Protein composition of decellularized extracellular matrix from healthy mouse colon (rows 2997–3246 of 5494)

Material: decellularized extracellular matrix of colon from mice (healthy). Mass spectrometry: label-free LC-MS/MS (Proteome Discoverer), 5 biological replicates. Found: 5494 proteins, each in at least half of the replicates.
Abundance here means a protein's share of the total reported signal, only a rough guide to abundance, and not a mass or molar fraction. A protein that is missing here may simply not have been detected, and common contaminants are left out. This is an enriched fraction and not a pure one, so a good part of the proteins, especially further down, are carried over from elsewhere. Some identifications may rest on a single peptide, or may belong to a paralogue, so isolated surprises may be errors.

Gene name,Protein,Share (ppm),Seen in,Usual location
Cnksr3,Connector enhancer of kinase suppressor of ras 3,4.7,5/5,cytoplasm and apical cell membrane
Ncam1,Neural cell adhesion molecule 1,4.7,5/5,cell membrane
Msra,Mitochondrial peptide methionine sulfoxide reductase,4.7,5/5,mitochondrion and cytoplasm
Chdh,"Choline dehydrogenase, mitochondrial",4.7,5/5,mitochondrion
Daam1,Disheveled-associated activator of morphogenesis 1,4.7,5/5,cytoplasm and cytoskeleton
Brms1l,Breast cancer metastasis-suppressor 1-like protein,4.7,5/5,nucleus
Elf1,ETS-related transcription factor Elf-1,4.7,5/5,nucleus
Hars1,"Histidine--tRNA ligase, cytoplasmic",4.7,5/5,cytoplasm
Rtn4,Reticulon-4,4.7,5/5,endoplasmic reticulum and cell membrane
Rrad,GTP-binding protein RAD,4.7,5/5,cell membrane
Isg20l2,Interferon-stimulated 20 kDa exonuclease-like 2,4.7,5/5,nucleus and nucleolus
Psma3,Proteasome subunit alpha type-3,4.7,5/5,cytoplasm and nucleus
Slit3,Slit homolog 3 protein,4.7,5/5,secreted
Zc3h15,Zinc finger CCCH domain-containing protein 15,4.7,5/5,cytoplasm and nucleus
Rgl3,Ral guanine nucleotide dissociation stimulator-like 3,4.7,5/5,
Tmem176b,Transmembrane protein 176B,4.7,5/5,nucleus
Aoc2,Amine oxidase [copper-containing] 2,4.7,5/5,cell membrane
Pno1,RNA-binding protein PNO1,4.7,5/5,nucleus and nucleolus
Klf5,Krueppel-like factor 5,4.7,5/5,nucleus
Tmem9b,Transmembrane protein 9B,4.7,5/5,lysosome and early endosome membrane
Wdr13,WD repeat-containing protein 13,4.6,5/5,nucleus
Prkar2b,cAMP-dependent protein kinase type II-beta regulatory subunit,4.6,5/5,cytoplasm and cell membrane
Orc4,Origin recognition complex subunit 4,4.6,5/5,nucleus
Myo9a,Unconventional myosin-IXa,4.6,5/5,membrane and cytoplasm
Pkp1,Plakophilin-1,4.6,5/5,nucleus and cytoplasm
Kat8,Histone acetyltransferase KAT8,4.6,5/5,nucleus and chromosome
Stk16,Serine/threonine-protein kinase 16,4.6,5/5,cytoplasm and perinuclear region
Dock11,Dedicator of cytokinesis protein 11,4.6,5/5,
Rab3il1,Guanine nucleotide exchange factor for Rab-3A,4.6,5/5,
Als2,Alsin,4.6,5/5,
Psmd10,26S proteasome non-ATPase regulatory subunit 10,4.6,5/5,cytoplasm and nucleus
Ppp2r5c,Serine/threonine-protein phosphatase 2A 56 kDa regulatory subunit gamma isoform,4.6,5/5,nucleus and chromosome
Mitf,Microphthalmia-associated transcription factor,4.6,5/5,nucleus and cytoplasm
Pak2,Serine/threonine-protein kinase PAK 2,4.6,5/5,cytoplasm and nucleus
Arel1,Apoptosis-resistant E3 ubiquitin protein ligase 1,4.6,5/5,
Pkn2,Serine/threonine-protein kinase N2,4.6,5/5,cytoplasm and nucleus
Acap2,"Arf-GAP with coiled-coil, ANK repeat and PH domain-containing protein 2",4.6,5/5,endosome membrane and cell membrane
Nrbp1,Nuclear receptor-binding protein,4.6,5/5,cytoplasm and cell cortex
Cdc42ep2,Cdc42 effector protein 2,4.6,5/5,endomembrane system and cytoplasm
Nmt2,Glycylpeptide N-tetradecanoyltransferase 2,4.6,5/5,cytoplasm and membrane
Prkce,Protein kinase C epsilon type,4.6,5/5,cytoplasm and cytoskeleton
Xrcc1,DNA repair protein XRCC1,4.6,5/5,nucleus and chromosome
Rnf40,E3 ubiquitin-protein ligase BRE1B,4.6,5/5,nucleus
Pak4,Serine/threonine-protein kinase PAK 4,4.6,5/5,cytoplasm
Mtmr3,"Phosphatidylinositol-3,5-bisphosphate 3-phosphatase MTMR3",4.5,5/5,cytoplasm and cytosol
Plekhm1,Pleckstrin homology domain-containing family M member 1,4.5,5/5,autolysosome membrane and endosome membrane
Prpf31,U4/U6 small nuclear ribonucleoprotein Prp31,4.5,5/5,nucleus and cajal body
Gas2l1,GAS2-like protein 1,4.5,5/5,cytoplasm and cytoskeleton
Naa10,N-alpha-acetyltransferase 10,4.5,5/5,cytoplasm and nucleus
B4galnt4,N-acetyl-beta-glucosaminyl-glycoprotein 4-beta-N-acetylgalactosaminyltransferase 1,4.5,5/5,Golgi
Tollip,Toll-interacting protein,4.5,5/5,cytoplasm and endosome
Dnpep,Aspartyl aminopeptidase,4.5,5/5,cytoplasm
Elmo2,Engulfment and cell motility protein 2,4.5,5/5,cytoplasm and cytosol
Atxn10,Ataxin-10,4.5,5/5,cytoplasm and perinuclear region
Usp14,Ubiquitin carboxyl-terminal hydrolase 14,4.5,4/5,cytoplasm and cell membrane
Bnip1,Vesicle transport protein SEC20,4.5,5/5,endoplasmic reticulum and mitochondrion
Nos3,Nitric oxide synthase 3,4.5,5/5,membrane and caveola
Arap2,"Arf-GAP with Rho-GAP domain, ANK repeat and PH domain-containing protein 2",4.5,5/5,cytoplasm
Dock9,Dedicator of cytokinesis protein 9,4.5,5/5,endomembrane system
Aspscr1,Tether containing UBX domain for GLUT4,4.5,5/5,endomembrane system and endoplasmic reticulum
Birc6,Dual E2 ubiquitin-conjugating enzyme/E3 ubiquitin-protein ligase BIRC6,4.5,5/5,Golgi and endosome
B3galt5,"Beta-1,3-galactosyltransferase 5",4.4,5/5,Golgi
Dnajc25,DnaJ homolog subfamily C member 25,4.4,5/5,membrane
Nkrf,NF-kappa-B-repressing factor,4.4,5/5,nucleus and nucleolus
Nfkbie,NF-kappa-B inhibitor epsilon,4.4,5/5,cytoplasm
Serping1,Plasma protease C1 inhibitor,4.4,5/5,secreted
Nacc2,Nucleus accumbens-associated protein 2,4.4,5/5,nucleus
Acadsb,"Short/branched chain specific acyl-CoA dehydrogenase, mitochondrial",4.4,5/5,mitochondrion
Cdk4,Cyclin-dependent kinase 4,4.4,5/5,cytoplasm and nucleus
Pgm1,Phosphoglucomutase-1,4.4,5/5,cytoplasm
Abca1,Phospholipid-transporting ATPase ABCA1,4.4,5/5,cell membrane and endosome
Mrpl20,Large ribosomal subunit protein bL20m,4.4,5/5,mitochondrion
Itgb3,Integrin beta-3,4.4,5/5,cell membrane and cell projection
Hectd1,E3 ubiquitin-protein ligase HECTD1,4.4,5/5,
Atxn1,Ataxin-1,4.4,5/5,cytoplasm and nucleus
Ptprg,Receptor-type tyrosine-protein phosphatase gamma,4.4,5/5,membrane
Zfp37,Zinc finger protein 37,4.4,5/5,nucleus
Cr1l,Complement component receptor 1-like protein,4.4,5/5,membrane
Cc2d1b,Coiled-coil and C2 domain-containing protein 1B,4.4,5/5,nucleus
Mob2,MOB kinase activator 2,4.4,5/5,nucleus and cytoplasm
P04940,Ig kappa chain V-VI region NQ2-17.4.1,4.4,5/5,
Txn,Thioredoxin,4.3,5/5,nucleus and cytoplasm
Them6,Protein THEM6,4.3,5/5,secreted
Txnl1,Thioredoxin-like protein 1,4.3,5/5,cytoplasm and nucleus
Anapc5,Anaphase-promoting complex subunit 5,4.3,5/5,nucleus and cytoplasm
Tprn,Taperin,4.3,5/5,cell projection and stereocilium
Exoc4,Exocyst complex component 4,4.3,5/5,midbody and midbody ring
Gabpb2,GA-binding protein subunit beta-2,4.3,5/5,nucleus
Epb41l3,Band 4.1-like protein 3,4.3,5/5,cytoplasm and cytoskeleton
Entpd2,Ectonucleoside triphosphate diphosphohydrolase 2,4.3,5/5,cell membrane
Cap1,Adenylyl cyclase-associated protein 1,4.3,5/5,cell membrane
Pyhin1,Pyrin and HIN domain-containing protein 1,4.3,5/5,nucleus
Smarcd2,SWI/SNF-related matrix-associated actin-dependent regulator of chromatin subfamily D member 2,4.3,5/5,nucleus
Mptx1,Mucosal pentraxin,4.3,5/5,secreted
Zfp292,Zinc finger protein 292,4.3,5/5,nucleus
Dnajb12,DnaJ homolog subfamily B member 12,4.3,5/5,endoplasmic reticulum and nucleus
Cox5b,"Cytochrome c oxidase subunit 5B, mitochondrial",4.3,5/5,mitochondrion
Sec24a,Protein transport protein Sec24A,4.3,5/5,cytoplasmic vesicle and copii-coated vesicle membrane
H2-Aa,"H-2 class II histocompatibility antigen, A-U alpha chain",4.3,5/5,membrane
Rin2,Ras and Rab interactor 2,4.3,5/5,cytoplasm
Ranbp3,Ran-binding protein 3,4.3,5/5,cytoplasm and nucleus
Mta3,Metastasis-associated protein MTA3,4.3,5/5,nucleus and cytoplasm
Srms,Tyrosine-protein kinase Srms,4.3,5/5,cytoplasm
H2-T23,"H-2 class I histocompatibility antigen, D-37 alpha chain",4.3,5/5,membrane
Tasl,TLR adapter interacting with SLC15A4 on the lysosome,4.3,5/5,lysosome and endosome membrane
Stx4,Syntaxin-4,4.3,5/5,cell membrane and cell projection
Mrps5,Small ribosomal subunit protein uS5m,4.2,5/5,mitochondrion
Sytl4,Synaptotagmin-like protein 4,4.2,5/5,membrane and cytoplasmic vesicle
Cbll1,E3 ubiquitin-protein ligase Hakai,4.2,5/5,nucleus and nucleoplasm
Rbpj,Recombining binding protein suppressor of hairless,4.2,5/5,nucleus and cytoplasm
Zdbf2,DBF4-type zinc finger-containing protein 2 homolog,4.2,5/5,
Opa1,"Dynamin-like GTPase OPA1, mitochondrial",4.2,5/5,mitochondrion
Slc39a7,Zinc transporter SLC39A7,4.2,5/5,endoplasmic reticulum and Golgi
Rerg,Ras-related and estrogen-regulated growth inhibitor,4.2,5/5,cytoplasm
Arl5a,ADP-ribosylation factor-like protein 5A,4.2,5/5,
Stim2,Stromal interaction molecule 2,4.2,5/5,endoplasmic reticulum
Rbfox2,RNA binding protein fox-1 homolog 2,4.2,5/5,nucleus and cytoplasm
Prx,Periaxin,4.2,5/5,cell membrane and cell junction
Pawr,PRKC apoptosis WT1 regulator protein,4.2,5/5,cytoplasm and nucleus
Grap,GRB2-related adapter protein,4.2,5/5,membrane and synapse
Ascc2,Activating signal cointegrator 1 complex subunit 2,4.2,5/5,nucleus
Zfp36l1,mRNA decay activator protein ZFP36L1,4.2,5/5,nucleus and cytoplasm
P01797,Ig heavy chain V-III region U61,4.2,4/5,
Sgcb,Beta-sarcoglycan,4.2,4/5,cell membrane and sarcolemma
Yap1,Transcriptional coactivator YAP1,4.2,5/5,cytoplasm and nucleus
Rin3,Ras and Rab interactor 3,4.2,5/5,cytoplasm and cytoplasmic vesicle
Prkag2,5'-AMP-activated protein kinase subunit gamma-2,4.2,5/5,
Ppp1r12a,Protein phosphatase 1 regulatory subunit 12A,4.2,5/5,cytoplasm and cytoskeleton
Mrpl41,Large ribosomal subunit protein mL41,4.1,5/5,mitochondrion
Tle5,TLE family member 5,4.1,5/5,nucleus
Fer1l5,Fer-1-like protein 5,4.1,5/5,cell membrane and membrane
Slc8a1,Sodium/calcium exchanger 1,4.1,5/5,cell membrane
Cnot3,CCR4-NOT transcription complex subunit 3,4.1,5/5,nucleus and cytoplasm
Lmf2,Lipase maturation factor 2,4.1,5/5,endoplasmic reticulum
Sgk3,Serine/threonine-protein kinase Sgk3,4.1,5/5,cytoplasmic vesicle and early endosome
Hsdl2,Hydroxysteroid dehydrogenase-like protein 2,4.1,5/5,peroxisome and mitochondrion
Ttf2,Transcription termination factor 2,4.1,5/5,cytoplasm and nucleus
Nsa2,Ribosome biogenesis protein NSA2 homolog,4.1,5/5,nucleus and nucleolus
Zkscan1,Zinc finger protein with KRAB and SCAN domains 1,4.1,5/5,nucleus
Pdzd8,PDZ domain-containing protein 8,4.1,5/5,endoplasmic reticulum
Pon2,Serum paraoxonase/arylesterase 2,4.1,3/5,membrane
Gtf3c4,General transcription factor 3C polypeptide 4,4.1,5/5,nucleus
Puf60,Poly(U)-binding-splicing factor PUF60,4.1,5/5,nucleus
Haus3,HAUS augmin-like complex subunit 3,4.1,5/5,cytoplasm and cytoskeleton
Sec11a,Signal peptidase complex catalytic subunit SEC11A,4.1,5/5,endoplasmic reticulum
Phc3,Polyhomeotic-like protein 3,4.1,5/5,nucleus
Lman2,Vesicular integral-membrane protein VIP36,4.1,5/5,Golgi
Ube2i,SUMO-conjugating enzyme UBC9,4.1,5/5,nucleus and cytoplasm
C2cd2,C2 domain-containing protein 2,4.1,5/5,membrane
Bcor,BCL-6 corepressor,4.1,5/5,nucleus
Ndufa13,NADH dehydrogenase [ubiquinone] 1 alpha subcomplex subunit 13,4.1,5/5,mitochondrion and nucleus
Kat6a,Histone acetyltransferase KAT6A,4.1,5/5,nucleus and nucleolus
Arfip1,Arfaptin-1,4.1,5/5,Golgi
Acot13,Acyl-coenzyme A thioesterase 13,4,5/5,cytoplasm and cytosol
Umps,Uridine 5'-monophosphate synthase,4,5/5,
Ntn1,Netrin-1,4,5/5,secreted and cytoplasm
Ncoa3,Nuclear receptor coactivator 3,4,5/5,cytoplasm and nucleus
Mpp2,MAGUK p55 subfamily member 2,4,5/5,cell projection and dendrite
Cand2,Cullin-associated NEDD8-dissociated protein 2,4,5/5,nucleus
Anapc7,Anaphase-promoting complex subunit 7,4,5/5,cytoplasm and cytoskeleton
Slc12a9,Solute carrier family 12 member 9,4,5/5,cell membrane and lysosome
Ppt1,Palmitoyl-protein thioesterase 1,4,5/5,lysosome and secreted
Serpinb1a,Leukocyte elastase inhibitor A,4,5/5,secreted and cytoplasm
Fbxo6,F-box only protein 6,4,5/5,cytoplasm
Fam120c,Constitutive coactivator of PPAR-gamma-like protein 2,4,5/5,
Ptpn22,Tyrosine-protein phosphatase non-receptor type 22,4,5/5,cytoplasm
Iqca1l,IQ and AAA domain-containing protein 1-like,4,5/5,
Tra2a,Transformer-2 protein homolog alpha,4,5/5,nucleus
Eloc,Elongin-C,4,5/5,nucleus
Ntmt1,N-terminal Xaa-Pro-Lys N-methyltransferase 1,4,5/5,nucleus
U2surp,U2 snRNP-associated SURP motif-containing protein,4,5/5,nucleus
Sfrp1,Secreted frizzled-related protein 1,4,5/5,secreted
Cd248,Endosialin,4,5/5,membrane
Irf2bpl,Probable E3 ubiquitin-protein ligase IRF2BPL,4,5/5,nucleus
Psd3,PH and SEC7 domain-containing protein 3,4,5/5,cell membrane and cell projection
Cps1,"Carbamoyl-phosphate synthase [ammonia], mitochondrial",4,5/5,mitochondrion and nucleus
Map1s,Microtubule-associated protein 1S,4,5/5,nucleus and cytoplasm
Cep152,Centrosomal protein of 152 kDa,4,4/5,cytoplasm and cytoskeleton
Rassf4,Ras association domain-containing protein 4,4,5/5,
Gng12,Guanine nucleotide-binding protein G(I)/G(S)/G(O) subunit gamma-12,4,5/5,cell membrane
Thumpd3,tRNA (guanine(6)-N(2))-methyltransferase THUMP3,4,5/5,cytoplasm
Stx18,Syntaxin-18,4,5/5,endoplasmic reticulum and Golgi
Ctnnd2,Catenin delta-2,3.9,5/5,nucleus and cell junction
Srxn1,Sulfiredoxin-1,3.9,5/5,cytoplasm
Smg1,Serine/threonine-protein kinase SMG1,3.9,5/5,nucleus and cytoplasm
Cblb,E3 ubiquitin-protein ligase CBL-B,3.9,5/5,cytoplasm
Vta1,Vacuolar protein sorting-associated protein VTA1 homolog,3.9,5/5,cytoplasm and endosome membrane
Micu2,"Calcium uptake protein 2, mitochondrial",3.9,5/5,mitochondrion
Pgls,6-phosphogluconolactonase,3.9,5/5,cytoplasm
Kdm2a,Lysine-specific demethylase 2A,3.9,5/5,nucleus and nucleoplasm
Sik2,Serine/threonine-protein kinase SIK2,3.9,5/5,cytoplasm
Phlda1,Pleckstrin homology-like domain family A member 1,3.9,5/5,cytoplasm and cytoplasmic vesicle
Il4r,Interleukin-4 receptor subunit alpha,3.9,5/5,cell membrane and secreted
Smarca2,SWI/SNF-related matrix-associated actin-dependent regulator of chromatin subfamily A member 2,3.9,5/5,nucleus
Ctsc,Dipeptidyl peptidase 1,3.9,5/5,lysosome
Prune2,Protein prune homolog 2,3.9,5/5,cytoplasm
Synj2bp,Synaptojanin-2-binding protein,3.9,5/5,mitochondrion and cytoplasm
Gstk1,Glutathione S-transferase kappa 1,3.9,4/5,mitochondrion
Gatad2b,Transcriptional repressor p66-beta,3.9,5/5,nucleus and chromosome
Dnm1l,Dynamin-1-like protein,3.9,5/5,cytoplasm and cytosol
Bmp1,Bone morphogenetic protein 1,3.9,5/5,Golgi and secreted
Apbb1ip,Amyloid beta A4 precursor protein-binding family B member 1-interacting protein,3.9,5/5,cell membrane and cell projection
Adam19,Disintegrin and metalloproteinase domain-containing protein 19,3.9,4/5,membrane
Pygm,"Glycogen phosphorylase, muscle form",3.9,5/5,
Cpsf2,Cleavage and polyadenylation specificity factor subunit 2,3.9,5/5,nucleus
Eif3f,Eukaryotic translation initiation factor 3 subunit F,3.8,5/5,cytoplasm
Stx16,Syntaxin-16,3.8,5/5,Golgi
Zhx1,Zinc fingers and homeoboxes protein 1,3.8,5/5,nucleus
Odr4,Protein odr-4 homolog,3.8,5/5,membrane
Gfap,Glial fibrillary acidic protein,3.8,5/5,cytoplasm
Tfe3,Transcription factor E3,3.8,5/5,cytoplasm and cytosol
Tbc1d2,TBC1 domain family member 2A,3.8,5/5,cytoplasm and cytoplasmic vesicle
Trim41,E3 ubiquitin-protein ligase TRIM41,3.8,5/5,cytoplasm and nucleus
Anpep,Aminopeptidase N,3.8,5/5,cell membrane
Suv39h1,Histone-lysine N-methyltransferase SUV39H1,3.8,5/5,nucleus and nucleoplasm
Rbm33,RNA-binding protein 33,3.8,5/5,nucleus and cytoplasm
Snx2,Sorting nexin-2,3.8,5/5,early endosome membrane and cell projection
Hltf,Helicase-like transcription factor,3.8,5/5,cytoplasm and nucleus
Lpcat4,Lysophospholipid acyltransferase LPCAT4,3.8,5/5,endoplasmic reticulum
Vps53,Vacuolar protein sorting-associated protein 53 homolog,3.8,5/5,Golgi and endosome membrane
Rnf7,RING-box protein 2,3.8,5/5,cytoplasm and nucleus
Prox1,Prospero homeobox protein 1,3.8,5/5,nucleus
Nr2c2,Nuclear receptor subfamily 2 group C member 2,3.8,5/5,nucleus
Baz2b,Bromodomain adjacent to zinc finger domain protein 2B,3.8,5/5,nucleus
Gcdh,"Glutaryl-CoA dehydrogenase, mitochondrial",3.8,5/5,mitochondrion
Enpp6,Glycerophosphocholine cholinephosphodiesterase ENPP6,3.8,5/5,cell membrane
Map4k3,Mitogen-activated protein kinase kinase kinase kinase 3,3.8,5/5,
Sap30l,Histone deacetylase complex subunit SAP30L,3.8,5/5,nucleus and nucleolus
Ighg2a,Immunoglobulin heavy constant gamma 2A,3.8,5/5,cell membrane
Tpt1,Translationally-controlled tumor protein,3.8,5/5,cytoplasm
Ddx18,ATP-dependent RNA helicase DDX18,3.7,5/5,nucleus and nucleolus
Psmb8,Proteasome subunit beta type-8,3.7,5/5,cytoplasm and nucleus
Pfdn2,Prefoldin subunit 2,3.7,4/5,nucleus and cytoplasm
Coq10b,"Coenzyme Q-binding protein COQ10 homolog B, mitochondrial",3.7,5/5,mitochondrion
Eftud2,116 kDa U5 small nuclear ribonucleoprotein component,3.7,5/5,nucleus
Pum3,Pumilio homolog 3,3.7,5/5,nucleus and nucleolus
Otud4,OTU domain-containing protein 4,3.7,5/5,cytoplasm and nucleus
Stard10,START domain-containing protein 10,3.7,5/5,cell projection and cilium
Dnajb1,DnaJ homolog subfamily B member 1,3.7,5/5,cytoplasm and nucleus
Atp5mk,"ATP synthase F(0) complex subunit k, mitochondrial",3.7,5/5,mitochondrion
Fbxo3,F-box only protein 3,3.7,5/5,nucleus
Jcad,Junctional cadherin 5-associated protein,3.7,5/5,cell junction and adherens junction
Cma1,Chymase,3.7,4/5,secreted and cytoplasmic granule
Cyb5a,Cytochrome b5,3.7,5/5,endoplasmic reticulum and microsome membrane
Arfgef1,Brefeldin A-inhibited guanine nucleotide-exchange protein 1,3.7,5/5,cytoplasm and perinuclear region
Def8,Differentially expressed in FDCP 8,3.7,5/5,
Cd36,Platelet glycoprotein 4,3.7,5/5,cell membrane and apical cell membrane
Uba52,Ubiquitin-ribosomal protein eL40 fusion protein,3.7,5/5,cytoplasm and nucleus
Scube1,"Signal peptide, CUB and EGF-like domain-containing protein 1",3.7,5/5,secreted and cell membrane
Nudt6,Nucleoside diphosphate-linked moiety X motif 6,3.7,5/5,cytoplasm and nucleus